Homo sapiens SCGN (Secretagogin) [O76038]

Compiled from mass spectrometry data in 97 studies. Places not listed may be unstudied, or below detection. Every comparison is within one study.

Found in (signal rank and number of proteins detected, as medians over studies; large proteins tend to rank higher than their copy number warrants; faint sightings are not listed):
- pancreatic β-like cell spheroids | #42 of 2400 (1 study)
- stem cell-derived islets | #100 of 4700 (1 study)
- pancreatic islets | #120 of 4700 (3 studies, 35 to 2300)
- NB1 cells | #170 of 8300 (2 studies, 120 to 220)
- pancreatic neuroendocrine neoplasm | #180 of 7000 (1 study)
- TT cells | #600 of 8100 (1 study)
- prostate cancer organoids | #640 of 7100 (1 study)
- pheochromocytoma cells | #580 of 3600 (1 study)
- cerebellar cortex | #420 of 1500 (1 study)
- Purkinje cells | #680 of 3400 (1 study)
- cerebellum | #860 of 3700 (5 studies, 440 to 1100)
- neuroblastoma cells | #870 of 3800 (1 study)
- prostate tumor orthograft (Homo sapiens with Mus musculus) | #840 of 3100 (1 study)
- WaGa cells (Homo sapiens with Merkel cell polyomavirus) | #1000 of 4200 (1 study)
- PeTa cells | #990 of 3700 (1 study)
- olfactory bulb | #970 of 3000 (2 studies, 410 to 1500)
- VCaP cells | #1500 of 6300 (2 studies, 630 to 2400)
- pancreas | #1400 of 5400 (4 studies, 1200 to 2600)
- pancreatic tumor | #1900 of 8200 (2 studies, 1600 to 2100)
- exocrine pancreas parenchyma | #1600 of 5900 (1 study)
- adrenal gland | #1300 of 3600 (1 study)
- hippocampus | #1700 of 4700 (2 studies, 1200 to 2100)
- exocrine pancreas | #2100 of 6700 (1 study)
- colon mucosa | #1600 of 3700 (4 studies, 1500 to 1800)
- Merkel cell carcinoma xenograft tumor (Homo sapiens with Mus musculus) | #2900 of 11000 (1 study)
- colon | #1900 of 4300 (5 studies, 1100 to 2500)
- jejunal mucosa | #2300 of 6400 (1 study)
- craniopharyngioma | #2100 of 5300 (1 study)
- esophagus | #2100 of 4700 (2 studies, 1100 to 3100)
- pancreatic stroma | #2200 of 5300 (1 study)
- colon submucosa/wall | #1800 of 3000 (1 study)
- midbrain organoids | #2600 of 6300 (1 study)
- telencephalic organoids | #2500 of 5900 (1 study)
- Mast97 cells | #3100 of 8700 (1 study)
- adipocytes | #1900 of 3000 (1 study)
- iPSC-derived cortical neurons | #2300 of 4600 (1 study)
- choroid plexus organoids | #2800 of 6300 (1 study)
- induced neurons | #3100 of 6900 (2 studies, 2700 to 3500)
- ileum | #2200 of 3500 (1 study)
- CA1 region of hippocampus | #2700 of 5300 (1 study)
- jejunal enterocytes | #2900 of 6200 (1 study)
- COR-L24 cells | #3400 of 8500 (1 study)
- pancreatic duct-like organoids | #2700 of 5200 (2 studies, 1400 to 4000)
- mitral valve | #2000 of 3000 (1 study)
- RH36 cells | #2500 of 4300 (1 study)
- liver | #3000 of 5800 (2 studies, 2700 to 3400)
- KCNR cells | #3700 of 8700 (1 study)
- dentate gyrus | #2800 of 4900 (1 study)
- HSMM-C3 cells | #2600 of 4100 (1 study)
- honeycomb cyst airway | #2400 of 3500 (1 study)
- prostate cancer cells | #4000 of 9600 (1 study)
- heart left ventricle | #3400 of 5500 (1 study)
- bile duct | #3200 of 4600 (1 study)
- colon organoids | #4100 of 7500 (1 study)
- colorectal tumor | #4800 of 10000 (1 study)
- MAST109 cells | #4500 of 8700 (1 study)
- transplanted colon organoids | #4000 of 6700 (1 study)
- cerebral organoids | #4100 of 6800 (3 studies, 3800 to 4300)
- colon goblet cells | #4200 of 6800 (1 study)
- Huh7 cells | #4900 of 8600 (4 studies, 3100 to 7300)
- SH-SY5Y cells | #5100 of 8700 (5 studies, 3500 to 6400)
- medulloblastoma | #4600 of 7200 (1 study)

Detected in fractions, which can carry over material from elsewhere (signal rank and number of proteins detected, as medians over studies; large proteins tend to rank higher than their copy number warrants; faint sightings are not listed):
- NCI-H2081 cells, culture medium | #160 of 1400 (1 study)
- hippocampus, lysis buffer extract | #350 of 4300 (1 study)
- retina, lysis buffer extract | #470 of 4400 (1 study)
- retina, RIPA buffer extract | #580 of 4600 (1 study)
- appendix, lysosome-enriched fraction | #490 of 2100 (1 study)
- hippocampus, RIPA buffer extract | #720 of 4200 (1 study)
- HBEC34-KT cells, culture medium | #1200 of 5000 (1 study)

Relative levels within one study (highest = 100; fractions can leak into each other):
- HCC1419 cells 100, HCC38 cells 8, BT-20 cells 7, SUM149PT cells 6, down to MCF7 cells 5
- TT cells 100, COR-L24 cells 10

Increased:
- cortical organoids (IDMA medium) vs undifferentiated iPSCs, in 10-week cortical organoids differentiated from human induced pluripotent stem cells vs human induced pluripotent stem cells (UCLiOO017-A-1 line): quantified only in IDMA organoid (n=3)
- cortical organoids (BrainPhys medium) vs undifferentiated iPSCs, in 10-week cortical organoids differentiated from human induced pluripotent stem cells vs human induced pluripotent stem cells (UCLiOO017-A-1 line): quantified only in BrainPhys organoid (n=3)
- cerebral amyloid angiopathy vs non-demented controls (Braak 0-3), in frontal cortex tissue homogenates from human donors: 2.3-fold (n=5)
- Zika virus infection vs mock, in empty-vector control cells, in human Huh7.5 hepatoma cells transduced with lentivirus: 2.1-fold (n=4)
- day 7 of neuronal induction vs undifferentiated iPSCs, in human iPSC-derived cells carrying doxycycline-inducible NGN2, cultured feeder-free: quantified only in Day 7 neurons (n=3)
- day 14 of neuronal induction vs undifferentiated iPSCs, in human iPSC-derived cells carrying doxycycline-inducible NGN2, cultured feeder-free: quantified only in Day 14 neurons (n=3)
- large cell neuroendocrine carcinoma vs adenocarcinoma, in early-stage non-small cell lung cancer tumours: 5-fold (n=10)
- day 59 duct-like organoids vs day 13 pancreatic progenitors, in pancreatic cells differentiated in vitro from human embryonic stem cell line HUES8: 3.7-fold (n=3)
- signet ring carcinoma cells vs non-cancerous epithelial cells, in laser-microdissected cells from formalin-fixed prostate tissue of a patient with signet ring cell carcinoma: 7-fold (n=3)
- day 3 vs day 0 of neuronal induction, 2D culture, in human ReNcell neural stem cells differentiated into neurons: 2.9-fold (n=2)
- day 8 vs day 0 of neuronal induction, 2D culture, in human ReNcell neural stem cells differentiated into neurons: 4.6-fold (n=2)
- day 18 vs day 0 of neuronal induction, 2D culture, in human ReNcell neural stem cells differentiated into neurons: 4.3-fold (n=2)
- day 3 vs day 0 of neuronal induction, 3D culture, in human ReNcell neural stem cells differentiated into neurons: 2.5-fold (n=2); this study has 2 more such comparisons
- retinoic acid (7 days) vs vehicle, in human SH-SY5Y neuroblastoma cells: quantified only in RA 7 d (n=3)
- differentiated vs undifferentiated, wild type, in human SH-SY5Y neuroblastoma cells: quantified only in Diff WT (n=3)

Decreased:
- colon tumour vs non-tumour mucosa, in extracellular vesicles isolated from the interstitium of human colon tissue: 4-fold (n=10)
- primary colorectal carcinoma vs normal adjacent mucosa, in colon tissue of patients with metastatic colorectal cancer: 14-fold (n=4)
- colorectal cancer tumor vs adjacent normal tissue, in colon tissue from colorectal cancer patients: 9.6-fold (n=45)
- colorectal adenocarcinoma vs matched benign colonic mucosa, in colorectal adenocarcinoma tissue of colorectal cancer patients vs colonic mucosa of colorectal cancer patients: 6.6-fold (n=15)
- Barrett's esophagus vs normal esophagus, in esophageal biopsies from humans: 11-fold (n=5)
- neoplastic parenchyma vs histologically healthy acinar parenchyma, in microdissected parenchymal regions of pancreas from pancreatic ductal adenocarcinoma patients: 1.6-fold (n=9)
- HSV-1 (MOI 1, 5 days) vs mock infection, in human iPSC-derived (KOLF2.1J) neurons differentiated for 21 days: 1.5-fold (n=3)
- lymphocyte-rich hepatocellular carcinoma vs adjacent normal tissue, in formalin-fixed paraffin-embedded liver tissue from patients with hepatocellular carcinoma: 3.1-fold (n=13)
- ONECUT2 induction with doxycycline vs uninduced, in human NCI-H510 small cell lung cancer cells with doxycycline-inducible ONECUT2: 2-fold (n=4)
- MPP8 knockout vs non-targeting control, in human SK-N-BE2 neuroblastoma cells expressing Cas9: quantified only in NTC control (n=3)

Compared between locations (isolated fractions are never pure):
- hSYN1::dTomato+ neurons vs SOX2::EGFP+ progenitors at day 120, in Homo sapiens: 2-fold lower (n=3)
- islets vs exocrine tissue, non-pregnant, in Homo sapiens: 41-fold higher (n=6)
- tumor cell compartment vs stroma compartment, primary tumor, in Homo sapiens: 3.5-fold higher (n=12)